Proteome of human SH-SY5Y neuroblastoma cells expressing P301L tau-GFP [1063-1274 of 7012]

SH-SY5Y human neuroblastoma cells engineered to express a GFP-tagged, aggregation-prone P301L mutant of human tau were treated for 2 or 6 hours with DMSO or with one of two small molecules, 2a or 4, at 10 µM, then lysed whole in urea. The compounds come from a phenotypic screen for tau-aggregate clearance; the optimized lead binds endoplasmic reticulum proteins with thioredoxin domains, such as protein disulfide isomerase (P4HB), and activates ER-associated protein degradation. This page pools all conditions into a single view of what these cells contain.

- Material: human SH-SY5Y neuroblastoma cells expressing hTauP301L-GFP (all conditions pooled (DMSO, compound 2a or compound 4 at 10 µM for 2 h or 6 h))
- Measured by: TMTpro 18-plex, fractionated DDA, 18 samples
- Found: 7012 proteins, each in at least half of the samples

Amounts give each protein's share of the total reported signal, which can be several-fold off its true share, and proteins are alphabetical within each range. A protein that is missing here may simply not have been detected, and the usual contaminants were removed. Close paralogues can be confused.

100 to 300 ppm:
gene,protein
AASDHPPT,L-aminoadipate-semialdehyde dehydrogenase-phosphopantetheinyl transferase
ABCB1,ATP-dependent translocase ABCB1
ACACA,Acetyl-CoA carboxylase 1
ACSL3,Fatty acid CoA ligase Acsl3
ADRM1,Proteasomal ubiquitin receptor ADRM1
AFG3L2,Mitochondrial inner membrane m-AAA protease component AFG3L2
AHCYL1,S-adenosylhomocysteine hydrolase-like protein 1
ANK2,Ankyrin-2
AP1B1,AP-1 complex subunit beta-1
AP1G1,AP-1 complex subunit gamma-1
AP3B2,AP-3 complex subunit beta-2
ARHGEF1,Rho guanine nucleotide exchange factor 1
ARHGEF2,Rho guanine nucleotide exchange factor 2
ARPC1B,Actin-related protein 2/3 complex subunit 1B
ATP13A1,Endoplasmic reticulum transmembrane helix translocase
ATP1B1,Sodium/potassium-transporting ATPase subunit beta-1
ATP5F1E/ATP5F1EP2,"ATP synthase F(1) complex subunit epsilon, mitochondrial"
ATP5PB,"ATP synthase peripheral stalk subunit b, mitochondrial"
ATP6V1C1,V-type proton ATPase subunit C 1
ATXN2L,Ataxin-2-like protein
BPNT1,"3'(2'),5'-bisphosphate nucleotidase 1"
BRD4,Bromodomain-containing protein 4
BROX,BRO1 domain-containing protein BROX
BUD31,Protein BUD31 homolog
BYSL,Bystin
CAPN1,Calpain-1 catalytic subunit
CARS1,"Cysteine--tRNA ligase, cytoplasmic"
CBX1,Chromobox protein homolog 1
CDK5,Cyclin-dependent kinase 5
CENPV,Centromere protein V
CHMP5,Charged multivesicular body protein 5
CLASP1,CLIP-associating protein 1
CLASP2,CLIP-associating protein 2
CLIC4,Chloride intracellular channel protein 4
CLTB,Clathrin light chain B
COMT,Catechol O-methyltransferase
CORO7,Coronin-7
COX6B1,Cytochrome c oxidase subunit 6B1
CPNE1,Copine-1
CPSF1,Cleavage and polyadenylation specificity factor subunit 1
CRKL,Crk-like protein
CROCC,Rootletin
CSNK2A1/CSNK2A3,Casein kinase II subunit alpha
CSNK2A2,Casein kinase II subunit alpha'
CSNK2B,Casein kinase II subunit beta
CSTF2,Cleavage stimulation factor subunit 2
CTNNA1,Catenin alpha-1
CTNND1,Catenin delta-1
CUX1,Homeobox protein cut-like 1
DAZAP1,DAZ-associated protein 1
DCTN3,Dynactin subunit 3
DDX50,ATP-dependent RNA helicase DDX50
DHFR,Dihydrofolate reductase
DIDO1,Death-inducer obliterator 1
DNAJA2,DnaJ homolog subfamily A member 2
DNM2,Dynamin-2
DPM1,Dolichol-phosphate mannosyltransferase subunit 1
EDC4,Enhancer of mRNA-decapping protein 4
EIF3F,Eukaryotic translation initiation factor 3 subunit F
ELOC,Elongin-C
EPB41,Protein 4.1
EWSR1,RNA-binding protein EWS
EXOSC10,Exosome complex component 10
FAF2,FAS-associated factor 2
FAM98B,Protein FAM98B
FBL,rRNA 2'-O-methyltransferase fibrillarin
FKBP3,Peptidyl-prolyl cis-trans isomerase FKBP3
FKBP8,Peptidyl-prolyl cis-trans isomerase FKBP8
FLII,Protein flightless-1 homolog
GGCT,Gamma-glutamylcyclotransferase
GIGYF2,GRB10-interacting GYF protein 2
GLG1,Golgi apparatus protein 1
GNAI3,Guanine nucleotide-binding protein G(i) subunit alpha-3
GNAO1,Guanine nucleotide-binding protein G(o) subunit alpha
GNG5,Guanine nucleotide-binding protein G(I)/G(S)/G(O) subunit gamma-5
GNL2,Nucleolar GTP-binding protein 2
GTF3C5,General transcription factor 3C polypeptide 5
H2AX,Histone H2AX
HACD3,Very-long-chain (3R)-3-hydroxyacyl-CoA dehydratase 3
HGS,Hepatocyte growth factor-regulated tyrosine kinase substrate
HIP1,Huntingtin-interacting protein 1
HMGCS1,"Hydroxymethylglutaryl-CoA synthase, cytoplasmic"
HTATSF1,17S U2 SnRNP complex component HTATSF1
ISY1,Pre-mRNA-splicing factor ISY1 homolog
ISYNA1,Inositol-3-phosphate synthase 1
LIG3,DNA ligase 3
LRRC40,Leucine-rich repeat-containing protein 40
LSM4,U6 snRNA-associated Sm-like protein LSm4
LUC7L,Putative RNA-binding protein Luc7-like 1
MAGEA10,Melanoma-associated antigen 10
MAP1A,Microtubule-associated protein 1A
MAP4K4,Mitogen-activated protein kinase kinase kinase kinase 4
MCMBP,Mini-chromosome maintenance complex-binding protein
MDC1,Mediator of DNA damage checkpoint protein 1
MDN1,Midasin
MRPL15,Large ribosomal subunit protein uL15m
MRPL47,Large ribosomal subunit protein uL29m
MTCL3,Microtubule cross-linking factor 3
MYL12A/MYL12B,Myosin regulatory light chain 12A
MYO1C,Unconventional myosin-Ic
NAPA,Alpha-soluble NSF attachment protein
NCBP2,Nuclear cap-binding protein subunit 2
NDUFS3,"NADH dehydrogenase [ubiquinone] iron-sulfur protein 3, mitochondrial"
NOC3L,Nucleolar complex protein 3 homolog
NOP16,Nucleolar protein 16
NOVA2,RNA-binding protein Nova-2
NRCAM,Neuronal cell adhesion molecule
NUDT5,ADP-sugar pyrophosphatase
NUP133,Nuclear pore complex protein Nup133
OXCT1,"Succinyl-CoA:3-ketoacid coenzyme A transferase 1, mitochondrial"
PAF1,RNA polymerase II-associated factor 1 homolog
PAPSS1,Bifunctional 3'-phosphoadenosine 5'-phosphosulfate synthase 1
PBK,Lymphokine-activated killer T-cell-originated protein kinase
PCMT1,Protein-L-isoaspartate(D-aspartate) O-methyltransferase
PFKP,"ATP-dependent 6-phosphofructokinase, platelet type"
PHF5A,PHD finger-like domain-containing protein 5A
PHOX2A,Paired mesoderm homeobox protein 2A
PIN1,Peptidyl-prolyl cis-trans isomerase NIMA-interacting 1
PITPNA,Phosphatidylinositol transfer protein alpha isoform
PITPNB,Phosphatidylinositol transfer protein beta isoform
PLD3,5'-3' exonuclease PLD3
PLOD3,Multifunctional procollagen lysine hydroxylase and glycosyltransferase LH3
PMPCA,Mitochondrial-processing peptidase subunit alpha
PNP,Purine nucleoside phosphorylase
POGZ,Pogo transposable element with ZNF domain
PPIF,"Peptidyl-prolyl cis-trans isomerase F, mitochondrial"
PPIL1,Peptidyl-prolyl cis-trans isomerase-like 1
PPP1R7,Protein phosphatase 1 regulatory subunit 7
PPP5C,Serine/threonine-protein phosphatase 5
PRKAR1A,cAMP-dependent protein kinase type I-alpha regulatory subunit
PROX1,Prospero homeobox protein 1
PRRC2A,Protein PRRC2A
PRXL2A,Peroxiredoxin-like 2A
PSMA2,Proteasome subunit alpha type-2
PSMB3,Proteasome subunit beta type-3
PSMB7,Proteasome subunit beta type-7
PSMD14,26S proteasome non-ATPase regulatory subunit 14
PTMS,Parathymosin
PYCR1,"Pyrroline-5-carboxylate reductase 1, mitochondrial"
RAB14,Ras-related protein Rab-14
RAB18,Ras-related protein Rab-18
RAB3GAP2,Rab3 GTPase-activating protein non-catalytic subunit
RAD21,Double-strand-break repair protein rad21 homolog
RAE1,mRNA export factor RAE1
RAP1GDS1,Rap1 GTPase-GDP dissociation stimulator 1
RBM10,RNA-binding protein 10
RBM22,Pre-mRNA-splicing factor RBM22
RBM26,RNA-binding protein 26
RBM3,RNA-binding protein 3
RCC1,Regulator of chromosome condensation
RCN2,Reticulocalbin-2
RECQL,ATP-dependent DNA helicase Q1
RFC2,Replication factor C subunit 2
RNF20,E3 ubiquitin-protein ligase BRE1A
RNMT,mRNA cap guanine-N(7) methyltransferase
RPA3,Replication protein A 14 kDa subunit
RPL22L1,Ribosomal protein eL22-like
RPS26/RPS26P11,Small ribosomal subunit protein eS26
RRM2,Ribonucleoside-diphosphate reductase subunit M2
RRP1B,Ribosomal RNA processing protein 1 homolog B
RUFY1,RUN and FYVE domain-containing protein 1
RUFY3,Protein RUFY3
SART1,U4/U6.U5 tri-snRNP-associated protein 1
SEC13,Protein SEC13 homolog
SEC23IP,SEC23-interacting protein
SERPINB6,Serpin B6
SF3B6,Splicing factor 3B subunit 6
SH3GLB2,Endophilin-B2
SH3PXD2B,SH3 and PX domain-containing protein 2B
SKIC8,Superkiller complex protein 8
SLC3A2,Amino acid transporter heavy chain SLC3A2
SMU1,WD40 repeat-containing protein SMU1
SNRNP40,U5 small nuclear ribonucleoprotein 40 kDa protein
SNRPB2,U2 small nuclear ribonucleoprotein B''
SNRPD3,Small nuclear ribonucleoprotein Sm D3
SNU13,NHP2-like protein 1
SOD1,Superoxide dismutase [Cu-Zn]
SPCS2,Signal peptidase complex subunit 2
SRSF4,Serine/arginine-rich splicing factor 4
SRSF5,Serine/arginine-rich splicing factor 5
STAU1,Double-stranded RNA-binding protein Staufen homolog 1
STMN2,Stathmin-2
STOML2,"Stomatin-like protein 2, mitochondrial"
STT3A,Dolichyl-diphosphooligosaccharide--protein glycosyltransferase subunit STT3A
STUB1,E3 ubiquitin-protein ligase CHIP
STXBP1,Syntaxin-binding protein 1
SUGP2,SURP and G-patch domain-containing protein 2
SUMO2,Small ubiquitin-related modifier 2
TBCE,Tubulin-specific chaperone E
TBL1XR1,F-box-like/WD repeat-containing protein TBL1XR1
TCEA1,Transcription elongation factor A protein 1
TES,Testin
THUMPD1,THUMP domain-containing protein 1
TIPRL,TIP41-like protein
TMA7,Translation machinery-associated protein 7
TMEM33,Transmembrane protein 33
TRRAP,Transformation/transcription domain-associated protein
TWF2,Twinfilin-2
TYMS,Thymidylate synthase
UBR7,Putative E3 ubiquitin-protein ligase UBR7
UBXN1,UBX domain-containing protein 1
USP10,Ubiquitin carboxyl-terminal hydrolase 10
USP9X,Ubiquitin carboxyl-terminal hydrolase 9X
VCL,Vinculin
VPS13C,Intermembrane lipid transfer protein VPS13C
VPS4B,Vacuolar protein sorting-associated protein 4B
VRK1,Serine/threonine-protein kinase VRK1
XAB2,Pre-mRNA-splicing factor SYF1
XPNPEP1,Xaa-Pro aminopeptidase 1
YME1L1,ATP-dependent zinc metalloprotease YME1L1
ZC3H18,Zinc finger CCCH domain-containing protein 18
ZPR1,Zinc finger protein ZPR1